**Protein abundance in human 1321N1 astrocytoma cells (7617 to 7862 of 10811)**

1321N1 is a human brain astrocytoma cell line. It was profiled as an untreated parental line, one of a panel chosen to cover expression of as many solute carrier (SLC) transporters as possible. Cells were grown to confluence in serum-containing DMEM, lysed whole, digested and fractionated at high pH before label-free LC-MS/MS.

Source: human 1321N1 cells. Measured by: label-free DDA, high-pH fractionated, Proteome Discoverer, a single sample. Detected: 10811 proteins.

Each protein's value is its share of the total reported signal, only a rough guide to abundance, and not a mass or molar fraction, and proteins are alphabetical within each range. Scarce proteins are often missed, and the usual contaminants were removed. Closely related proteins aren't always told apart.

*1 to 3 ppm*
* ACVR1
* AFG1L
* AKR1C3
* AMMECR1
* ANKRD34A
* APBB2
* APLF
* ARHGEF6
* ARL13B
* ARSA
* ASNSD1
* BRWD1
* C15orf61
* C2orf76
* CA13
* CASP10
* CCDC80
* CCDC82
* CDPF1
* CECR2
* CEMIP
* CENPI
* CEP57
* CES2
* CFAP410
* CHST9
* CIBAR1
* CLDN3
* CNOT6L
* COBL
* COMMD7
* COPZ2
* CPEB1
* CREB5
* CRYL1
* CTDSP2
* CXXC5
* CYTH2
* DENND4B
* DENND5A
* DFFB
* DHRSX
* DISP2
* DMTN
* DNAJC14
* DNER
* DPY19L3
* DUS4L
* E2F5
* EAF1
* EBP
* EEIG1
* EIF2AK1
* ESPN
* EVI5
* FAM110A
* FAM185A
* FAM89A
* FASTKD3
* FBXL3
* FBXL8
* FHAD1
* FHL3
* FIGN
* FKRP
* FMO3
* FOXA2
* FZD2
* GBP2
* GDPD1
* GEMIN8
* GFOD2
* GM2A
* GNG4
* GRAMD4
* GSKIP
* GSPT2
* GSTO2
* GTF2H5
* HACD2
* HERC5
* HSP90AB3P
* HSPB8
* IGFBP3
* IL13RA1
* IQCJ-SCHIP1
* IRF2
* KDM4B
* KLF4
* KLHL5
* KLK6
* KXD1
* LGALS8
* LIN37
* LRP2
* MAGEC2
* MAN1C1
* MAN2C1
* MAOB
* MAP3K3
* MED11
* MEIS1
* METTL6
* MFAP3
* MFHAS1
* MFSD8
* MIGA2
* MINDY4
* MORC4
* MPHOSPH9
* MRGBP
* MRNIP
* MT-ND4
* MTARC2
* MTBP
* MVB12B
* MYLK3
* NHLRC3
* NKIRAS2
* NOS1AP
* NUDT22
* NUDT4
* NXN
* OSCP1
* PAGR1
* PCDH18
* PCED1B
* PDCD7
* PHC1
* PHF20
* PIK3CD
* PLBD1
* PLCE1
* PLEKHA3
* PLEKHA4
* PLEKHG4
* PLXDC2
* PLXNC1
* POLM
* POLR2M
* POSTN
* PPP1R35
* PRDM15
* PRELID3B
* PRKAG2
* PRKCQ
* PRSS23
* PTX3
* PUSL1
* RAB39A
* RAD51B
* RASAL1
* RBM23
* RCCD1
* RECK
* REXO5
* RFX3
* RHBDF1
* RNF135
* RNF4
* RPGRIP1L
* SAT1
* SCARA3
* SDCCAG8
* SELENOT
* SEMA4B
* SENP2
* SERGEF
* SLC25A17
* SLC25A40
* SLC27A2
* SLC7A2
* SMAD1
* SMCR8
* SNX19
* SOX12
* SPPL2B
* SPRYD3
* SPTB
* ST3GAL4
* STARD10
* STOML1
* STRA6
* SUPT20H
* TAB3
* TAF11
* TAPT1
* TASP1
* TCEA2
* TGM2
* TICAM1
* TIGD2
* TIMM17A
* TLE4
* TLE5
* TMC6
* TMCO3
* TMEM106C
* TMEM120B
* TMEM38B
* TMEM62
* TMOD1
* TMPRSS2
* TMX4
* TNFRSF11A
* TPD52L1
* TRIM37
* TRMO
* TSPAN15
* TTC7A
* UBE2D2
* UBE3D
* UBTD1
* UGT1A6
* UGT8
* UNC13D
* UNC93B1
* UVSSA
* VAV3
* WDR19
* WHAMM
* WWC3
* WWOX
* XPA
* XYLT1
* YAE1
* ZBED1
* ZBED5
* ZBTB14
* ZBTB38
* ZC3H12A
* ZDHHC7
* ZFYVE19
* ZMYM6
* ZNF35
* ZNF445
* ZNF524
* ZNF532
* ZNF564
* ZNF740
* ZNF791
* ZNF8
* ZNF823
* ZSCAN21
* ZSCAN5A
* ZSWIM9